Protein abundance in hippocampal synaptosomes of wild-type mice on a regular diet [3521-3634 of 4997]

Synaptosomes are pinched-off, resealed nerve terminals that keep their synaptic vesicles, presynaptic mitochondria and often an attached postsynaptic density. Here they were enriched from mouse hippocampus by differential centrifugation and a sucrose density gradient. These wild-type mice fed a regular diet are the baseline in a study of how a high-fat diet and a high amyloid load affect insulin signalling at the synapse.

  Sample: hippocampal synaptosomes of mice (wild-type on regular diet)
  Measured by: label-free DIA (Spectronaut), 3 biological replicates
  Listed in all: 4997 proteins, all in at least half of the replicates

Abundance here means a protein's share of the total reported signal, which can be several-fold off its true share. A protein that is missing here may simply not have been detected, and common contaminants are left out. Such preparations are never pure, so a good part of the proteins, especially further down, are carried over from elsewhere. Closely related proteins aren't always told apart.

gene	share (ppm)	annotated in
Amacr	12	peroxisome and mitochondrion
Ksr2	12	cytoplasm and membrane
Farsa	12	cytoplasm
Mon1b	12	
P2rx7	12	cell membrane
Tanc1	12	postsynaptic density
Gyg1	12	cytoplasm and nucleus
Lipt2	12	mitochondrion
Bnip3l	12	nucleus and endoplasmic reticulum
Dbh	12	cytoplasmic vesicle and secretory vesicle lumen
Rragc	12	cytoplasm and nucleus
Fam20b	12	Golgi
Il1rap	12	cell membrane and secreted
Mtus2	12	cytoplasm and cytoskeleton
Mturn	12	cytoplasm
Cspg4	12	cell membrane and apical cell membrane
Grm4	12	cell membrane
Eef1akmt1	12	cytoplasm
Kcnt1	12	cell membrane
Arhgap25	12	
Spred1	12	cell membrane and membrane
Cnot1	12	cytoplasm and p-body
Rabgef1	12	cytoplasm and early endosome
Gdpd5	11	endomembrane system and cytoplasm
Noct	11	cytoplasm and nucleus
Megf9	11	membrane
Robo1	11	cell membrane and cell projection
Tmem119	11	cell membrane and cytoplasm
Mrpl28	11	mitochondrion
Enpp6	11	cell membrane
Gas2l1	11	cytoplasm and cytoskeleton
Nkiras2	11	cytoplasm
Gnpda2	11	cytoplasm
Hcfc1	11	nucleus and cytoplasm
Flrt1	11	cell membrane and endoplasmic reticulum
Map7	11	cytoplasm and perinuclear region
Myl4	11	
Rufy1	11	early endosome membrane
Tusc3	11	endoplasmic reticulum
Abhd3	11	membrane
Nectin3	11	cell membrane and postsynaptic cell membrane
Pptc7	11	mitochondrion
Meak7	11	membrane and cytoplasm
Pnkd	11	cell membrane and mitochondrion
Hs2st1	11	Golgi
Vps39	11	cytoplasm and lysosome
Kcnq3	11	cell membrane
Gfm2	11	mitochondrion
Ccdc43	11	
Zmym3	11	nucleus
Fbxo42	11	
Lrp1b	11	membrane
Hap1	11	cytoplasm and presynapse
Dennd4b	11	Golgi
Usp19	11	endoplasmic reticulum
Lrch3	11	cytoplasm
Ppox	11	mitochondrion
Letmd1	11	mitochondrion and nucleus
Cope	11	cytoplasm and Golgi
Ears2	11	mitochondrion
Amt	11	mitochondrion
Map4k3	11	
Hnrnpa2b1	11	nucleus and nucleoplasm
Nudt9	11	mitochondrion
Mfge8	11	membrane and secreted
Mib2	11	cytoplasm and endosome
Sec62	11	endoplasmic reticulum
Hdac6	11	cytoplasm and cytoskeleton
Rps27	11	cytoplasm and nucleus
Amfr	11	endoplasmic reticulum
Thtpa	11	cytoplasm
Bok	11	mitochondrion and endoplasmic reticulum
Fxr1	11	cytoplasm and cytoplasmic ribonucleoprotein granule
Stac2	11	cytoplasm and cytosol
Plekhg5	11	cytoplasm and perinuclear region
Inpp5b	11	cytoplasm and cytosol
Slitrk2	11	membrane and cell membrane
Mb21d2	11	
Sec63	11	endoplasmic reticulum
Stt3b	11	endoplasmic reticulum
Tsnax	11	cytoplasm and perinuclear region
Eif3e	11	cytoplasm and nucleus
Antxr1	11	cell membrane and cell projection
Nars2	11	mitochondrion
Ptk7	11	membrane and cell junction
Pdzd11	11	cytoplasm and cell junction
Eif3i	11	cytoplasm
Snx18	11	endomembrane system and endosome membrane
Ano8	11	cell membrane
Umps	11	
Anks1a	11	cytoplasm and cell projection
Mycbp	11	cytoplasm and nucleus
Copg1	11	cytoplasm and cytosol
Spns1	11	lysosome
Atxn10	11	cytoplasm and perinuclear region
Nrbp1	11	cytoplasm and cell cortex
Als2	11	
Fads2	11	endoplasmic reticulum
Guf1	11	mitochondrion
Htatip2	11	cytoplasm
Npdc1	11	membrane
Ube2f	11	
Rundc3b	11	
Pisd	11	mitochondrion and cytoplasm
Fhit	11	cytoplasm and nucleus
Tfe3	11	cytoplasm and cytosol
Eif2s2	11	cytoplasm and cytosol
Elmod1	11	
Crocc	11	cytoplasm and cytoskeleton
Abtb3	11	membrane
Arhgef17	11	
Mxra7	11	membrane
Amdhd2	11	
Tmem108	11	membrane and postsynaptic density